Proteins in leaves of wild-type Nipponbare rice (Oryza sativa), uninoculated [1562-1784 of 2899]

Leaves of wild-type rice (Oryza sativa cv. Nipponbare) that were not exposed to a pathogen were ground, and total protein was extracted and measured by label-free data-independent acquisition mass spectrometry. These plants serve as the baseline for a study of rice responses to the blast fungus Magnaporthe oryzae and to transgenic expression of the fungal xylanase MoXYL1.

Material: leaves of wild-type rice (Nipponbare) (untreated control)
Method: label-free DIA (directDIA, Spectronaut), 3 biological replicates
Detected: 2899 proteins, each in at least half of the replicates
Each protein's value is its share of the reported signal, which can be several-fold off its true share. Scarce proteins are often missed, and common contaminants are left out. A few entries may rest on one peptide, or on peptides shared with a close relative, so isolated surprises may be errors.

symbol	protein name	amount (ppm)
SPPL4	Signal peptide peptidase-like 4	50
Os05g0555600	Glutamate synthase 2 [NADH], chloroplastic	49
DPE1	4-alpha-glucanotransferase DPE1, chloroplastic/amyloplastic	49
Os03g0283600	Cardiolipin synthase (CMP-forming)	49
MSI1	Histone-binding protein MSI1	49
LOC_Os03g27990	Leucine-rich repeat transmembrane protein kinase 1, putative, expressed	49
DER1	Derlin-1	49
IRL7	Plant intracellular Ras-group-related LRR protein 7	49
LOC_Os03g61890	AIG1 family protein, expressed	49
LOC_Os10g35710	Expressed protein	49
LOC_Os11g24570	Expressed protein	49
LOC_Os03g45740	Os03g0659550 protein	49
LOC_Os10g34180	Nascent polypeptide-associated complex subunit beta	49
EGY3	Probable zinc metalloprotease EGY3, chloroplastic	48
LOC_Os03g24590	Os03g0360600 protein	48
CPK13	Calcium-dependent protein kinase 13	48
LOC_Os10g23100	Os10g0377400 protein	48
LOC_Os11g40100	Os11g0615200 protein	48
SYP132	Syntaxin-132	48
LOC_Os10g41340	Os10g0563000 protein	48
LOC_Os03g30460	Os03g0417900 protein	48
ACA9	Probable calcium-transporting ATPase 9, plasma membrane-type	48
LOC_Os12g31830	Hydrolase, carbon-nitrogen family protein, expressed	48
LOC_Os03g07800	Os03g0174100 protein	48
LOC_Os10g38780	Glutathione S-transferase	48
LOC_Os11g11060	glucuronokinase	48
SPDSYN1	Spermidine synthase 1	48
ADF2	Actin-depolymerizing factor 2	48
LOC_Os11g10060	Os11g0207000 protein	48
LOC_Os11g34360	Lung seven transmembrane receptor family protein, expressed	48
LOG	Cytokinin riboside 5'-monophosphate phosphoribohydrolase LOG	48
LOC_Os03g39000	Inositol-1-monophosphatase	48
LOC_Os11g37640	ADP-ribosylation factor-like protein 5, putative, expressed	48
LOC_Os10g37480	Protein kinase domain containing protein, expressed	48
LOC_Os03g55784	Proteasome assembly chaperone 2	47
LOC_Os11g43750	Glycoside hydrolase family 28 protein, putative, expressed	47
SCAMP6	Secretory carrier-associated membrane protein 6	47
LOC_Os12g44390	Os12g0641500 protein	47
LOC_Os11g04730	RNA polymerase Rpb5, N-terminal domain containing protein, expressed	47
LOC_Os03g31400	RING-type E3 ubiquitin transferase	47
SPT16	FACT complex subunit SPT16	47
IRL3	Plant intracellular Ras-group-related LRR protein 3	47
LOC_Os11g07500	DEAD/DEAH box helicase family protein, expressed	47
EGY1	Probable zinc metalloprotease EGY1, chloroplastic	47
LOC_Os03g54000	Oligopeptide transporter 3, putative, expressed	47
LOC_Os03g52594	NOT2/NOT3/NOT5 family protein, expressed	47
DAD1	Dolichyl-diphosphooligosaccharide--protein glycosyltransferase subunit DAD1	47
LOC_Os03g52490	Expressed protein	47
LOC_Os03g61030	KOW motif family protein, expressed	47
PAD1	Proteasome subunit alpha type-7-B	47
LOC_Os11g39220	Acyl-coenzyme A oxidase	47
OTP51	Pentatricopeptide repeat-containing protein OTP51, chloroplastic	47
GLO3	Glycolate oxidase 3	47
LOC_Os10g38110	Cytochrome P450 family protein, expressed	46
LTD	Protein LHCP TRANSLOCATION DEFECT	46
LOC_Os03g63900	Os03g0856000 protein	46
LOC_Os03g63590	Cleavage and polyadenylation specificity factor, 73 kDa subunit, putative, expressed	46
LOC_Os03g25050	Protein groES	46
Os06g0170500	Zinc finger CCCH domain-containing protein 40	46
LOC_Os03g50740	Expressed protein	46
LOC_Os03g01420	Expressed protein	46
Os04g0281900	CASP-like protein 2A1	46
Os02g0104700	Putative nitric oxide synthase	46
LOC_Os11g34200	CCAAT transcription factor	46
LOC_Os10g30162	Hsp20/alpha crystallin family protein, expressed	46
FTSH9	ATP-dependent zinc metalloprotease FTSH 9, chloroplastic/mitochondrial	46
LOC_Os10g39430	Expressed protein	46
LOC_Os03g48950	Expressed protein	46
LOC_Os03g07150	Serine/threonine-protein phosphatase	46
LOC_Os10g41940	Expressed protein	46
LOC_Os12g18729	Expressed protein	46
LOC_Os10g02630	Os10g0115600 protein	46
LOC_Os03g52780	Expressed protein	46
LOC_Os10g39620	Ubiquitin family protein, expressed	46
FCA	Flowering time control protein FCA	46
ACBP4	Acyl-CoA-binding domain-containing protein 4	46
LOC_Os10g27220	Phospholipid-transporting ATPase	46
LOC_Os03g25980	Os03g0376900 protein	46
LOC_Os03g59320	Expressed protein	45
LOC_Os03g58410	PRA1 family protein	45
LOC_Os12g32940	Os12g0514000 protein	45
RAC6	Rac-like GTP-binding protein 6	45
SNAT2	Serotonin N-acetyltransferase 2, chloroplastic	45
LOC_Os03g12150	Receptor-like serine/threonine-protein kinase	45
LOC_Os12g24080	HECT-type E3 ubiquitin transferase	45
Os07g0646100	Probable protein phosphatase 2C 65	45
Os03g0651800	Putative germin-like protein 3-2	45
Os07g0167100	Glutamine-dependent NAD(+) synthetase	45
LOC_Os03g51160	Calcium load-activated calcium channel	45
ZHD3	Zinc-finger homeodomain protein 3	44
LOC_Os03g22880	Nucleolar protein 56	44
BGLU31	Beta-glucosidase 31	44
BADH1	Betaine aldehyde dehydrogenase 1	44
LOC_Os12g38760	Purple acid phosphatase	44
Os03g0252800	Long chain base biosynthesis protein 1a	44
LOC_Os11g24610	60S ribosomal protein L38, putative, expressed	44
Os07g0147900	Ferredoxin--NADP reductase, embryo isozyme, chloroplastic	44
ARP9	Actin-related protein 9	44
LOC_Os11g42420	Nuclear pore complex protein	44
LOC_Os03g63380	Expressed protein	44
LOC_Os03g48380	Tetratricopeptide repeat protein 38	44
ABCG53	ABC transporter G family member 53	44
Os01g0832000	Probable phytol kinase 2, chloroplastic	44
LOC_Os12g10560	AP complex subunit sigma	44
LOC_Os03g37970	60S ribosomal protein L13	43
LOC_Os03g57880	glucan endo-1,3-beta-D-glucosidase	43
Os06g0651600	Probable protein phosphatase 2C 58	43
LOC_Os03g08710	Expressed protein	43
EXLA1	Expansin-like A1	43
LOC_Os12g01500	Os12g0105700 protein	43
LOC_Os03g21230	non-specific serine/threonine protein kinase	43
LOC_Os03g47930	Expressed protein	43
Os03g0700400	Putative linoleate 9S-lipoxygenase 3	43
Os05g0169000	Thioredoxin H4-2	43
LOC_Os10g36848	Cytochrome P450 84A1, putative, expressed	43
Os02g0831100	Zinc finger CCCH domain-containing protein 19	43
LOC_Os03g29170	NAD dependent epimerase/dehydratase family protein, expressed	43
LOC_Os12g41390	Homocysteine S-methyltransferase 3, putative, expressed	43
ZB8	Phenylalanine ammonia-lyase	43
LOC_Os03g63680	Expressed protein	43
LOC_Os03g53530	tRNA (guanine-N(7)-)-methyltransferase non-catalytic subunit	43
CESA11/CSLF4/CSLF7	Putative cellulose synthase A catalytic subunit 11 [UDP-forming]	43
LOC_Os03g16960	33 kDa secretory protein, putative, expressed	43
eIF4E	Eukaryotic translation initiation factor 4E-1	43
DUT	Deoxyuridine 5'-triphosphate nucleotidohydrolase	43
SAPK7	Serine/threonine-protein kinase SAPK7	43
Os10g0457500	Inosine triphosphate pyrophosphatase	43
Os03g0308500	DEAD-box ATP-dependent RNA helicase 24	42
Os04g0179200	Momilactone A synthase	42
LOC_Os11g42540	Oxidoreductase, aldo/keto reductase family protein, expressed	42
LOC_Os03g17260	Expressed protein	42
LOC_Os03g55570	SWIB complex BAF60b domain-containing protein, putative, expressed	42
LOC_Os11g32470	Expressed protein	42
ORRM1	Organelle RRM domain-containing protein 1, chloroplastic	42
LOC_Os10g35570	Expressed protein	42
GATA17	GATA transcription factor 17	42
LOC_Os03g14280	Clp amino terminal domain containing protein, expressed	42
Os02g0127700	Ribose-phosphate pyrophosphokinase 1, chloroplastic	42
LOC_Os11g07680	Dirigent protein	42
LOC_Os03g60130	Transcription elongation factor	42
LOC_Os03g01150	Os03g0101100 protein	42
LOC_Os03g26960	Expressed protein	42
GLDH1	L-galactono-1,4-lactone dehydrogenase 1, mitochondrial	42
HSP17.9B	17.9 kDa heat shock protein 2	42
LOC_Os03g13750	Endoplasmic reticulum transmembrane protein	42
CDKG-2	Cyclin-dependent kinase G-2	42
SERK4	LRR receptor kinase SERK2	42
OBGC1	Probable GTP-binding protein OBGC1, chloroplastic	42
Os02g0774100	Thioredoxin-like 3-1, chloroplastic	42
UAH	Ureidoglycolate hydrolase	41
LOC_Os12g31380	Translation initiation factor eIF2B subunit alpha	41
MGD1	Probable monogalactosyldiacylglycerol synthase 1, chloroplastic	41
LOC_Os11g11000	ABC1 family protein, expressed	41
LOC_Os03g14900	NB-ARC domain containing protein, expressed	41
LOC_Os10g39010	Os10g0534500 protein	41
LOC_Os11g04660	Strictosidine synthase family protein	41
LOC_Os11g16370	Uridine kinase	41
GH3.5	Jasmonoyl--L-amino acid synthetase GH3.5	41
NEK6	Serine/threonine-protein kinase Nek6	41
LOC_Os10g18220	Mevalonate kinase	41
Os02g0677700	Zinc finger CCCH domain-containing protein 17	41
LOC_Os03g58060	5'-3' exoribonuclease	41
LOC_Os11g11960	NBS-LRR type disease resistance protein, putative, expressed	41
RPS21	Small ribosomal subunit protein eS21	41
Os03g0799700	Probable GTP-binding protein OBGC2	41
Os07g0679700	B3 domain-containing protein Os07g0679700	41
GRXS4	Monothiol glutaredoxin-S4, mitochondrial	41
ROC5	Homeobox-leucine zipper protein ROC5	41
ADK-B	Adenylate kinase 4	41
LOC_Os11g01270	Mitochondrial substrate carrier family protein, putative, expressed	41
LOC_Os11g17540	Dienelactone hydrolase family, putative	40
SERR	Serine racemase	40
LOC_Os10g27230	poly(A)-specific ribonuclease	40
LOC_Os03g62110	Nicotinate phosphoribosyltransferase	40
LOC_Os03g05740	Os03g0151900 protein	40
LOC_Os03g06170	Hsp20/alpha crystallin family protein, expressed	40
CYP74A2	Allene oxide synthase 2	40
Os06g0698300	Probable protein phosphatase 2C 59	40
Os05g0113900	Probable histone H2A.6	40
LOC_Os12g07500	Expressed protein	40
LOC_Os03g05920	FAD binding domain containing protein, expressed	40
Os04g0533000	DEAD-box ATP-dependent RNA helicase 6	40
Os05g0117600	E3 UFM1-protein ligase 1 homolog	40
NIN3	Neutral/alkaline invertase 3, chloroplastic	40
LOC_Os12g44020	Purple acid phosphatase	40
LOC_Os12g07350	tRNA-nucleotidyltransferase, putative, expressed	40
LOC_Os03g59470	Protein phosphatase	40
OSK1	Serine/threonine protein kinase OSK1	40
LOC_Os12g43600	Glycine-rich RNA-binding protein GRP1A, putative, expressed	40
LOC_Os03g26890	Retrotransposon protein, putative, unclassified	40
GRXS10	Monothiol glutaredoxin-S10	40
LOC_Os11g35930	Chalcone and stilbene synthases, N-terminal domain containing protein, expressed	40
LOC_Os10g42439	DNAJ heat shock N-terminal domain-containing protein, putative, expressed	40
LOC_Os10g33210	Os10g0470700 protein	40
LOC_Os03g52700	Expressed protein	40
LOC_Os10g22100	Expressed protein	39
UMPS1	Uridine 5'-monophosphate synthase	39
HCT1	Hydroxycinnamoyltransferase 1	39
AGO2	Protein argonaute 2	39
SCAMP5	Secretory carrier-associated membrane protein 5	39
LOC_Os10g34380	FF domain containing protein, expressed	39
LOC_Os03g15920	Expressed protein	39
HXK2	Hexokinase-2	39
LOC_Os11g04220	HEAT repeat family protein, expressed	39
CDKE-1	Cyclin-dependent kinase E-1	39
BURP3	BURP domain-containing protein 3	39
SSRP1-A	FACT complex subunit SSRP1-A	39
ZIP2	Zinc transporter 2	39
Os05g0567100	Aspartic proteinase oryzasin-1	39
LOC_Os10g32710	Os10g0464100 protein	38
CARM1	Probable histone-arginine methyltransferase CARM1	38
LOC_Os03g12940	Helix-loop-helix DNA-binding domain containing protein, expressed	38
PANC	Pantoate--beta-alanine ligase	38
LOC_Os12g03540	Expressed protein	38
LOC_Os03g03830	EF hand family protein, expressed	38
GYRB	DNA gyrase subunit B, chloroplastic/mitochondrial	38
LOC_Os03g60370	Multiple inositol polyphosphate phosphatase 1	38
COPZ1	Coatomer subunit zeta-1	38
XAT3	Alpha-1,3-arabinosyltransferase XAT3	38
LOC_Os03g52770	Vacuolar protein sorting-associated protein 51 homolog	38
LOC_Os03g12360	alpha,alpha-trehalose-phosphate synthase (UDP-forming)	38
LOC_Os12g42810	COP9 signalosome complex subunit 6	38
Os03g0232800	Lecithin-cholesterol acyltransferase-like 1	38